== hpo-6, CUB_2 domain-containing protein in Caenorhabditis elegans [Q95Y17] ==

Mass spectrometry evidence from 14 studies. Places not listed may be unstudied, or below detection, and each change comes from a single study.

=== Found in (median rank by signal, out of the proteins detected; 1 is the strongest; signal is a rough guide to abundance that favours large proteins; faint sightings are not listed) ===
  intestine | rank 870 of 2100 (1 study)
  whole body | rank 2100 of 5100 (3 studies, 1900 to 2400)
  larva | rank 2100 of 3300 (1 study)
  whole organism | rank 2600 of 3800 (5 studies, 1400 to 3200)
  young adult | rank 3400 of 5200 (2 studies, 3400 to 3500)

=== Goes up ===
  whole L1 larvae of Caenorhabditis elegans (wild type N2); UV-B (60 mJ/cm2, 6 h) vs mock treatment: 5.1x (n=5)
  whole L1 larvae of Caenorhabditis elegans lin-52(n771) mutants; UV-B (60 mJ/cm2, 6 h) vs mock treatment: 4.1x (n=5)
  whole daf-2(e1370) mutant Caenorhabditis elegans larvae; L3 larvae (exiting dauer) vs dauer larvae: quantified only in L3 larva (n=3)
  whole adult C. elegans worms; day 5 vs day 1 of adulthood, wild type: 2.1x (n=4)
  whole adult C. elegans worms; day 15 vs day 1 of adulthood, wild type: 3.5x (n=4)
  whole adult Caenorhabditis elegans worms fed E. coli HT115; adult day 12 vs adult day 2, both control RNAi: 2.5x (n=5)
  young adult Caenorhabditis elegans worms; vhl-1(ok161) mutant vs wild type: 1.9x (n=3)

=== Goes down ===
  polysome fraction of Caenorhabditis elegans; GCN1 mutant vs wild type, young: 2.3x (n=3)
  whole adult Caenorhabditis elegans worms fed E. coli HT115; tif-1A RNAi vs control RNAi at adult day 12: 1.7x (n=5)
  whole adult Caenorhabditis elegans worms fed E. coli HT115; ncl-1 RNAi vs control RNAi at adult day 2: 1.5x (n=5)
  whole adult Caenorhabditis elegans worms fed E. coli HT115; ncl-1 RNAi vs control RNAi at adult day 12: 1.5x (n=5)

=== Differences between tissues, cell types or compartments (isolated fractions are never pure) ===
  Caenorhabditis elegans; gonad vs intestine, single-worm tissue: quantified only in intestine, 1 worm (n=6)